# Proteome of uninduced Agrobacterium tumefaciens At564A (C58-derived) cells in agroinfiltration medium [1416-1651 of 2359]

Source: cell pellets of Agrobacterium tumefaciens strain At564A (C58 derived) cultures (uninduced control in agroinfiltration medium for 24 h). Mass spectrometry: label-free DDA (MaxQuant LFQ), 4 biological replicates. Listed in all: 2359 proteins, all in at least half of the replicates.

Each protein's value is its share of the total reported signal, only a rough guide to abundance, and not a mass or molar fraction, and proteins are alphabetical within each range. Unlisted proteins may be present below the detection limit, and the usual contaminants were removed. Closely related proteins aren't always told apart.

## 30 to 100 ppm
• actS – Two component sensor kinase
• apt – Adenine phosphoribosyltransferase
• aroK – Shikimate kinase
• arsB – Arsenical pump membrane protein
• aspC – Aspartate aminotransferase
• atsE – Host cell attachment protein
• attM – N-acyl homoserine lactonase AttM
• Atu0027 – Two component sensor kinase
• Atu0066 – Putative kinase
• Atu0072 – Alpha/beta fold hydrolase
• Atu0077 – D-isomer specific 2-hydroxyacid dehydrogenases family protein
• Atu0251 – Rubrerythrin diiron-binding domain-containing protein
• Atu0260 – Aldo-keto reductase
• Atu0266 – Oxidoreductase
• Atu0270 – Mandelate racemase / muconate lactonizing enzyme family protein
• Atu0339 – LapA family protein
• Atu0353 – Acetyltransferase
• Atu0488 – DUF6460 domain-containing protein
• Atu0597 – Serine/threonine protein phosphatase
• Atu0603 – Oxidoreductase with FAD/NAD(P)-binding domain
• Atu0653 – Flagellar protein
• Atu0659 – NTP pyrophosphohydrolase, MutT family
• Atu0663 – Egg lysin
• Atu0696 – Phosphatase
• Atu0724 – Threonylcarbamoyl-AMP synthase
• Atu0748 – Deacetylase
• Atu0834 – Asparaginase
• Atu0882 – Cytochrome c domain-containing protein
• Atu0933 – Beta-lactamase
• Atu0937 – Copper transporting ATPase
• Atu0971 – Two component sensor kinase
• Atu1002 – Aminotransferase class-III
• Atu1030 – GTP pyrophosphohydrolase/synthetase, RelA/SpoT family
• Atu1042 – MOSC domain-containing protein
• Atu1050 – Small-conductance mechanosensitive channel
• Atu1070 – CENP-V/GFA domain-containing protein
• Atu1071 – CENP-V/GFA domain-containing protein
• Atu1079 – Type II toxin-antitoxin system ParD family antitoxin
• Atu1115 – Two component sensor kinase
• Atu1160 – RDD domain-containing protein
• Atu1176 – Ubiquinol-cytochrome c chaperone domain-containing protein
• Atu1219 – DUF982 domain-containing protein
• Atu1236 – Polysaccharide biosynthesis glycosyltransferase
• Atu1237 – Glycosyl transferase
• Atu1256 – Cytochrome P450 hydroxylase
• Atu1325 – Acetyltransferase
• Atu1343 – Uncharacterized protein
• Atu1346 – Phenazine antibiotic biosynthesis related protein
• Atu1351 – Peptidase
• Atu1371 – Glycerophosphoryl diester phosphodiesterase
• Atu1394 – Glutathione S-transferase
• Atu1453 – CMP/dCMP-type deaminase domain-containing protein
• Atu1475 – RidA family protein
• Atu1476 – S-formylglutathione hydrolase
• Atu1478 – UPF0178 protein Atu1478
• Atu1495 – LuxR family transcriptional regulator
• Atu1546 – Transcriptional regulator, MerR family
• Atu1656 – Uncharacterized protein Atu1656
• Atu1659 – DUF1003 domain-containing protein
• Atu1691 – GGDEF family protein
• Atu1692 – Pyridoxamine 5'-phosphate oxidase N-terminal domain-containing protein
• Atu1738 – ABC transporter, nucleotide binding/ATPase protein
• Atu1739 – Permease
• Atu1740 – Acetyltransferase
• Atu1765 – Transcriptional regulator, LysR family
• Atu1779 – FAD assembly factor SdhE
• Atu1817 – Multidrug ABC transporter substrate-binding protein
• Atu1857 – Inositol monophosphatase family protein
• Atu1907 – ABC transporter, nucleotide binding/ATPase protein
• Atu1988 – Two component sensor kinase
• Atu2021 – Transcriptional regulator, AraC family
• Atu2033 – Activator of Hsp90 ATPase homologue 1/2-like C-terminal domain-containing protein
• Atu2055 – HlyD family secretion protein
• Atu2133 – L,D-TPase catalytic domain-containing protein
• Atu2165 – Bacteriophytochrome protein
• Atu2175 – Flagellar biosynthesis protein FlgM
• Atu2193 – DUF2188 domain-containing protein
• Atu2235 – MaoC-like domain-containing protein
• Atu2251 – NTP pyrophosphohydrolase, MutT family
• Atu2254 – DUF58 domain-containing protein
• Atu2258 – Acetyltransferase Atu2258
• Atu2262 – Nudix hydrolase domain-containing protein
• Atu2327 – 2-oxo-4-hydroxy-4-carboxy-5-ureidoimidazoline decarboxylase
• Atu2331 – MnmC-like methyltransferase domain-containing protein
• Atu2340 – Transglutaminase-like domain-containing protein
• Atu2354 – Transcriptional regulator, MarR family
• Atu2377 – Succinoglycan biosynthesis transport protein
• Atu2481 – Lipase esterase
• Atu2596 – Beta-N-acetylhexosaminidase
• Atu2657 – Co-chaperone DjlA N-terminal domain-containing protein
• Atu2668 – Oxidoreductase
• Atu2670 – ABC transporter, nucleotide binding/ATPase protein
• Atu2679 – Esterase
• Atu2696 – Metallo-beta-lactamase domain-containing protein
• Atu2710 – Peptidase M48 domain-containing protein
• Atu2717 – Thiamine diphosphokinase
• Atu2734 – Dehydrogenase
• Atu2760 – Outer-membrane lipoprotein carrier protein
• Atu2762 – Cyclic nucleotide-binding domain-containing protein
• Atu2806 – Metal-binding protein
• Atu3251 – Haloacid dehalogenase-like hydrolase
• Atu3496 – Oxidoreductase molybdopterin-binding domain-containing protein
• Atu3516 – NTP pyrophosphohydrolase, MutT family
• Atu3603 – Two component response regulator
• Atu3699 – YbaK/aminoacyl-tRNA synthetase-associated domain-containing protein
• Atu3730 – TIGR00282 family metallophosphoesterase
• Atu3738 – Na+/H+ antiporter
• Atu3747 – Flagellar motor protein MotA
• Atu3760 – Amidohydrolase
• Atu3764 – Sigma 54 dependent transcriptional activator
• Atu3865 – Transglutaminase-like domain-containing protein
• Atu3866 – Uncharacterized protein
• Atu3869 – ABC transporter, nucleotide binding/ATPase protein
• Atu3878 – Transcriptional regulator
• Atu3908 – Transcriptional regulator, GntR family
• Atu4112 – Proline dipeptidase
• Atu4121 – Monooxygenase
• Atu4164 – Two component sensor kinase
• Atu4232 – Transcriptional regulator, GntR family
• Atu4270 – GDP-mannose pyrophosphatase
• Atu4394 – 3-octaprenyl-4-hydroxybenzoate carboxy-lyase
• Atu4429 – Phosphoribosyltransferase
• Atu4433 – ABC transporter, membrane spanning protein (Oligopeptide)
• Atu4446 – Sugar-binding domain-containing protein
• Atu4450 – ABC transporter, nucleotide binding/ATPase protein (Sugar)
• Atu4508 – Oxoreductase
• Atu4647 – ABC-type glycine betaine transport system substrate-binding domain-containing protein
• Atu4695 – ABC transporter, substrate binding protein (Oligopeptide)
• Atu4727 – ABC transporter substrate-binding protein
• Atu4859 – Nucleotidyltransferase-like domain-containing protein
• Atu4876 – Putative oxidoreductase
• Atu4877 – Short-chain dehydrogenase
• Atu5119 – Two component response regulator
• Atu5161 – Uncharacterized protein
• Atu5270 – Permease component of C4 dicarboxylate transporter
• Atu5336 – Ethanolamine utilization protein
• Atu5383 – Transcriptional regulator, TetR family
• Atu5386 – Transcriptional regulator, TetR family
• Atu5509 – Two component sensor kinase/response regulator hybrid
• Atu8044 – DUF551 domain-containing protein
• Atu8118 – Putative universal stress protein
• Atu8169 – Activator of Hsp90 ATPase homologue 1/2-like C-terminal domain-containing protein
• avhB5 – Type IV secretion protein AvhB5
• bkdA1 – 2-oxoisovalerate dehydrogenase subunit alpha
• blcA – NAD-dependent succinyl-semialdehyde dehydrogenase
• blcB – Gamma hydroxybutyrate dehydrogenase
• ccmC – Heme exporter protein C
• ccrM – Methyltransferase
• cheB – Protein-glutamate methylesterase/protein-glutamine glutaminase
• cmk – Cytidylate kinase
• cobL – Precorrin-6y methyltransferase
• coxC – Cytochrome c oxidase subunit III
• cpo – Non-heme chloroperoxidase
• csaA – Secretion chaperone
• ctaA – Heme A synthase
• ctpF – Components of type IV pilus
• ctpG – Component of type IV pilus
• cydB – Cytochrome d oxidase subunit II
• cydD – ABC transporter, nucleotide binding/ATPase protein
• dadB – Alanine racemase, catabolic
• deoD – Purine nucleoside phosphorylase
• dfp – Coenzyme A biosynthesis bifunctional protein CoaBC
• dppC – ABC transporter, membrane spanning protein (Dipeptide)
• exoO – Succinoglycan biosynthesis glycosyltransferase
• fbpA1 – ABC transporter, nucleotide binding/ATPase protein
• fhuD – ABC transporter, substrate binding protein (Ferrichrome)
• fixH – Nitrogen fixation protein FixH
• fixI – Nitrogen fixation protein FixI
• flbT – Probable flagellum biosynthesis repressor protein FlbT
• flgK – Flagellar hook associated protein
• fliG – Flagellar motor switch protein FliG
• fliN – Flagellar motor switch protein FliN
• gcd – Glucose dehydrogenase
• glgX – Glycogen debranching enzyme
• glk – Glucokinase
• gloB – Hydroxyacylglutathione hydrolase
• hemO – Heme oxygenase
• hipO – Hippurate hydrolase
• hisG – ATP phosphoribosyltransferase
• hisZ – ATP phosphoribosyltransferase regulatory subunit
• holC – DNA polymerase III subunit chi
• hppA – K(+)-insensitive pyrophosphate-energized proton pump
• htpX – Protease HtpX homolog
• impJ – Type VI secretion system baseplate subunit TssK
• ina – Ice nucleation-like protein
• leuD – 3-isopropylmalate dehydratase small subunit
• lipA – Lipoyl synthase
• lpxB – Lipid-A-disaccharide synthase
• lspL – UDP-glucuronic acid epimerase
• luxR – Transcriptional regulator, LuxR family
• mazG – Uncharacterized protein
• mccA – 3-methylcrotonyl-CoA carboxylase alpha subunit
• mcpC – Methyl-accepting chemotaxis protein
• mcpV – Methyl-accepting chemotaxis protein
• metF – Methylenetetrahydrofolate reductase
• metN – Methionine import ATP-binding protein MetN
• mntH – Divalent metal cation transporter MntH
• moaA – GTP 3',8-cyclase
• moaD – Molybdopterin converting factor small subunit
• mutA – Methylmalonyl-CoA mutase
• nah – Salicylate hydroxylase
• nifR – tRNA-dihydrouridine synthase
• nifS – Cysteine desulfurase
• nnrR – Transcriptional regulatory, Crp family
• norC – Nitric oxide reductase, cytochrome c-containing subunit
• nuoN – NADH-quinone oxidoreductase subunit N
• panB – 3-methyl-2-oxobutanoate hydroxymethyltransferase
• phbB – Acetoacetyl CoA reductase poly-beta-hydroxybutyrate biosynthesis
• plsC – 1-acyl-sn-glycerol-3-phosphate acyltransferase
• prfA – Peptide chain release factor 1
• prxC – Non-heme chloroperoxidase
• pstA – Phosphate transport system permease protein PstA
• pstC – Phosphate transport system permease protein
• ptsN – Nitrogen regulatory IIA protein
• ragB – Two component sensor kinase
• recG – ATP-dependent DNA helicase RecG
• redA – Uncharacterized protein
• redB – Glucosyltransferase
• ribD* – Bifunctional riboflavin deaminase-reductase
• rimM – Ribosome maturation factor RimM
• rsmI – Ribosomal RNA small subunit methyltransferase I
• sigD – ECF family sigma factor
• sodBII – Superoxide dismutase
• sohB – Proteinase sohB
• soxG – Sarcosine oxidase gamma subunit
• sthA – Soluble pyridine nucleotide transhydrogenase
• surf – SURF1-like protein
• tam – Trans-aconitate 2-methyltransferase
• thiB – ABC transporter, substrate binding protein (Thiamine)
• thuK – ABC transporter, nucleotide binding/ATPase protein (Trehalose/maltose)
• trmH – rRNA methylase
• trpD – Anthranilate phosphoribosyltransferase
• uppP2 – Undecaprenyl-diphosphatase 2
• uraA – Uracil transport protein
• uxuB – Mannitol dehydrogenase
• xseA – Exodeoxyribonuclease 7 large subunit